## HMFT1766, Leucine-rich alpha-2-glycoprotein, Homo sapiens [Q68CK4]

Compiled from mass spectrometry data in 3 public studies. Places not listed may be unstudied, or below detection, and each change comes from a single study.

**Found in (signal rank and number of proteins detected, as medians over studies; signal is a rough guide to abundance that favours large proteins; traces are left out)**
• breast milk [no. 57 of 460 (1 study)]
• kidney perfusate [no. 120 of 310 (1 study)]
• organotypic epidermis [no. 2200 of 6700 (1 study)]